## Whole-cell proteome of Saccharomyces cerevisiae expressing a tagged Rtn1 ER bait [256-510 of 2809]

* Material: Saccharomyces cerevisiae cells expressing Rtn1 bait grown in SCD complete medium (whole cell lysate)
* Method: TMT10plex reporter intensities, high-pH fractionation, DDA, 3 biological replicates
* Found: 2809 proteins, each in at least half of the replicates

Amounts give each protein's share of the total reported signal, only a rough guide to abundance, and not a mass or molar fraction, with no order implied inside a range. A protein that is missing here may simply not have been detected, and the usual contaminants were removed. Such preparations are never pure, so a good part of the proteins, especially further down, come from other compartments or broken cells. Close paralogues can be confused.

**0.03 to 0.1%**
* AAP1
* ABF2 [usual location: mitochondrion and nucleus]
* ACT1 [usual location: cytoplasm and cytoskeleton]
* ADE12 [usual location: cytoplasm]
* ADE16 [usual location: cytoplasm and cytosol]
* ADE17 [usual location: cytoplasm and cytosol]
* ADE4
* AHP1 [usual location: cytoplasm]
* AIM9 [usual location: mitochondrion]
* ALD4 [usual location: mitochondrion]
* AMD1
* APE3 [usual location: vacuole]
* APL6 [usual location: Golgi and cytoplasmic vesicle]
* APN1 [usual location: nucleus]
* ARA1 [usual location: cytoplasm]
* ARO3
* ASC1 [usual location: cytoplasm]
* ASN1
* ASN2
* BBC1 [usual location: cytoplasm and cytoskeleton]
* BCY1 [usual location: cytoplasm and nucleus]
* BEM2
* BMH1
* BMH2 [usual location: cytoplasm and nucleus]
* BMS1 [usual location: cytoplasm and nucleus]
* BNA6 [usual location: cytoplasm and nucleus]
* BNI1 [usual location: cell membrane and cell projection]
* BRO1 [usual location: cytoplasm and endosome]
* BUG1 [usual location: cytoplasm and Golgi]
* CAR1
* CCT4 [usual location: cytoplasm]
* CCT7 [usual location: cytoplasm]
* CDC25 [usual location: membrane]
* CDC33 [usual location: cytoplasm and nucleus]
* CDC39 [usual location: cytoplasm and nucleus]
* CHD1 [usual location: nucleus]
* CIC1 [usual location: nucleus and nucleolus]
* CIT1 [usual location: mitochondrion]
* COR1 [usual location: mitochondrion]
* CPA1 [usual location: cytoplasm]
* CRM1 [usual location: nucleus and cytoplasm]
* CRN1
* CSR1 [usual location: cytoplasm and microsome]
* DBP10 [usual location: nucleus and nucleolus]
* DBP3 [usual location: nucleus and nucleolus]
* DBP5 [usual location: cytoplasm and nucleus]
* DHH1 [usual location: cytoplasm and p-body]
* DLD3 [usual location: cytoplasm]
* DNM1 [usual location: mitochondrion]
* DST1 [usual location: nucleus]
* DUG1 [usual location: cytoplasm and mitochondrion]
* ECM16 [usual location: nucleus and nucleolus]
* EGD2 [usual location: cytoplasm and nucleus]
* EMI2 [usual location: cytoplasm]
* EMW1 [usual location: cytoplasm and nucleus]
* ENP1 [usual location: cytoplasm and nucleus]
* ERG10 [usual location: cytoplasm and cytosol]
* ERG20
* ETT1 [usual location: nucleus]
* FAA4 [usual location: lipid droplet]
* FRA1 [usual location: cytoplasm]
* FUM1 [usual location: mitochondrion and cytoplasm]
* FUR1
* GAS1 [usual location: cell membrane and secreted]
* GBP2 [usual location: cytoplasm and nucleus]
* GCD10 [usual location: nucleus]
* GCD6 [usual location: cytoplasm and cytosol]
* GCS1 [usual location: cytoplasm and mitochondrion]
* GCV2 [usual location: mitochondrion]
* GIS2 [usual location: cytoplasm]
* GLK1
* GPP1 [usual location: cytoplasm and nucleus]
* GSH2
* GTB1 [usual location: endoplasmic reticulum]
* GTS1 [usual location: nucleus]
* GTT1 [usual location: endoplasmic reticulum]
* GVP36 [usual location: Golgi]
* HHO1 [usual location: nucleus and chromosome]
* HHT1 [usual location: nucleus and chromosome]
* HMO1 [usual location: nucleus and nucleolus]
* HOM3
* HSP78 [usual location: mitochondrion]
* HSP82 [usual location: cytoplasm]
* HXK1
* IKI3 [usual location: cytoplasm and nucleus]
* IMH1 [usual location: cytoplasm and Golgi]
* KAP123 [usual location: cytoplasm and nucleus]
* KRE33 [usual location: nucleus and nucleolus]
* KRI1 [usual location: nucleus and nucleolus]
* LAP2 [usual location: cytoplasm and nucleus]
* LAS21 [usual location: endoplasmic reticulum]
* LHP1 [usual location: nucleus]
* LPD1 [usual location: mitochondrion]
* LSG1 [usual location: cytoplasm]
* LYS12 [usual location: mitochondrion]
* MAE1 [usual location: mitochondrion]
* MAK21 [usual location: nucleus and nucleolus]
* MAP1 [usual location: cytoplasm]
* MDM38 [usual location: mitochondrion]
* MET14
* MET22 [usual location: cytoplasm and nucleus]
* MLC1 [usual location: bud neck and bud tip]
* MLP2 [usual location: nucleus and cytoplasm]
* MRD1 [usual location: nucleus]
* MRI1 [usual location: cytoplasm and nucleus]
* MSH2 [usual location: nucleus]
* MSS116 [usual location: mitochondrion]
* MTC1 [usual location: cytoplasm and cytoplasmic vesicle]
* MVD1
* MYO1
* MYO2 [usual location: bud neck and bud tip]
* NAT1 [usual location: cytoplasm]
* NCL1 [usual location: nucleus and nucleolus]
* NHP2 [usual location: nucleus and nucleolus]
* NHP6A [usual location: nucleus and chromosome]
* NIT3
* NOG1 [usual location: nucleus and nucleolus]
* NOG2 [usual location: nucleus and nucleolus]
* NOP12 [usual location: nucleus and nucleolus]
* NOP2 [usual location: nucleus and nucleolus]
* NOP53 [usual location: nucleus and nucleolus]
* NPL3 [usual location: cytoplasm and nucleus]
* NPT1 [usual location: cytoplasm and nucleus]
* NSP1 [usual location: nucleus and nuclear pore complex]
* NUM1 [usual location: bud tip]
* NUP2 [usual location: nucleus and nuclear pore complex]
* PDA1 [usual location: mitochondrion]
* PDR16 [usual location: lipid droplet and microsome membrane]
* PDX1 [usual location: mitochondrion]
* PGM1 [usual location: cytoplasm]
* PGM2 [usual location: cytoplasm]
* PIM1 [usual location: mitochondrion]
* PMA1 [usual location: cell membrane]
* PMI40 [usual location: cytoplasm]
* POB3 [usual location: nucleus and chromosome]
* PPT1 [usual location: nucleus]
* PRB1 [usual location: vacuole]
* PRD1 [usual location: cytoplasm]
* PRE7 [usual location: cytoplasm and nucleus]
* PRO2
* PRO3
* PRP43 [usual location: nucleus]
* PRS5 [usual location: cytoplasm]
* PSE1 [usual location: cytoplasm and nucleus]
* PSP2 [usual location: cytoplasm and p-body]
* PUP1 [usual location: cytoplasm and nucleus]
* PUT2 [usual location: mitochondrion]
* PWP1
* PYC2 [usual location: cytoplasm]
* PYP1 [usual location: cytoplasm and nucleus]
* QCR2 [usual location: mitochondrion]
* QRI1 [usual location: cytoplasm]
* RAD23 [usual location: nucleus and cytoplasm]
* REG1 [usual location: nucleus]
* RFA1 [usual location: nucleus]
* RIB3 [usual location: cytoplasm and nucleus]
* RNR1 [usual location: cytoplasm]
* RPL12A [usual location: cytoplasm]
* RPL26B [usual location: cytoplasm]
* RPL2A [usual location: cytoplasm]
* RPL37A [usual location: cytoplasm]
* RPN11
* RPN5
* RPN7 [usual location: nucleus]
* RPS13 [usual location: cytoplasm]
* RPS19A [usual location: cytoplasm]
* RPS1A [usual location: cytoplasm]
* RPS1B [usual location: cytoplasm]
* RPS24A [usual location: cytoplasm]
* RPS25B [usual location: cytoplasm]
* RPS27A [usual location: cytoplasm]
* RPS5 [usual location: cytoplasm]
* RPT1 [usual location: cytoplasm and nucleus]
* RPT2 [usual location: cytoplasm and nucleus]
* RPT5 [usual location: cytoplasm and nucleus]
* RPT6 [usual location: cytoplasm and nucleus]
* RQC2 [usual location: cytoplasm]
* RTF1 [usual location: nucleus and nucleoplasm]
* RTS1 [usual location: cytoplasm and nucleus]
* RUP1 [usual location: cytoplasm and nucleus]
* RVB1 [usual location: nucleus]
* SCD6 [usual location: cytoplasm and p-body]
* SCW4 [usual location: secreted and cell wall]
* SEC13 [usual location: cytoplasmic vesicle and copii-coated vesicle membrane]
* SEC21 [usual location: cytoplasm and Golgi]
* SEC23 [usual location: cytoplasmic vesicle and copii-coated vesicle membrane]
* SEC24 [usual location: cytoplasm and cytoplasmic vesicle]
* SEC26 [usual location: cytoplasm and Golgi]
* SEC27 [usual location: cytoplasm and Golgi]
* SEC65 [usual location: cytoplasm]
* SEG1 [usual location: cell membrane]
* SHP1 [usual location: nucleus and cytoplasm]
* SHS1 [usual location: membrane and bud neck]
* SMC1 [usual location: nucleus and chromosome]
* SOF1 [usual location: nucleus and nucleolus]
* SPT16 [usual location: nucleus and chromosome]
* SRP54 [usual location: cytoplasm and endoplasmic reticulum]
* SRP72 [usual location: cytoplasm and endoplasmic reticulum]
* SRV2 [usual location: cytoplasm and cytoskeleton]
* SSD1
* SSE2
* STH1 [usual location: nucleus]
* SUI3 [usual location: cytoplasm and cytosol]
* SUP45 [usual location: cytoplasm]
* TCP1 [usual location: cytoplasm]
* TDH1 [usual location: cytoplasm]
* TIF35 [usual location: cytoplasm]
* TIF5
* TMA46 [usual location: cytoplasm]
* TOM70 [usual location: mitochondrion]
* TOP1 [usual location: nucleus and nucleolus]
* TPS1 [usual location: cytoplasm]
* TRM1 [usual location: mitochondrion and nucleus]
* TRM3 [usual location: cytoplasm]
* TRP2
* TRP3
* TRR1 [usual location: cytoplasm and mitochondrion]
* TSA1 [usual location: cytoplasm]
* TSL1 [usual location: cytoplasm]
* TSR4 [usual location: cytoplasm]
* TUP1 [usual location: nucleus]
* TY2B-LR1 [usual location: cytoplasm and nucleus]
* UBP2
* URA4
* URA7
* USO1 [usual location: cytoplasm and cytoskeleton]
* UTP20 [usual location: cytoplasm and nucleus]
* UTP22 [usual location: nucleus and nucleolus]
* UTP4 [usual location: nucleus and nucleolus]
* UTP7 [usual location: nucleus and nucleolus]
* VMA10 [usual location: vacuole]
* VMA5 [usual location: vacuole]
* VPS13 [usual location: endosome membrane and mitochondrion]
* VTC2 [usual location: vacuole and cytoplasm]
* VTC3 [usual location: vacuole and cytoplasm]
* YBL036C [usual location: cytoplasm and nucleus]
* YBR056W [usual location: mitochondrion]
* YBT1 [usual location: vacuole]
* YDJ1 [usual location: cytoplasm and perinuclear region]
* YDL124W [usual location: cytoplasm and nucleus]
* YER156C
* YFR016C
* YGR054W
* YJL068C [usual location: cytoplasm]
* YJU3 [usual location: lipid droplet and cytoplasm]
* YLR179C
* YLR257W [usual location: cytoplasm]
* YLR419W [usual location: cytoplasm]
* YMR027W
* YMR226C [usual location: cytoplasm and nucleus]
* YNL134C
* YPR1 [usual location: cytoplasm]
* YRB2 [usual location: nucleus]
* YTA12 [usual location: mitochondrion]
* ZWF1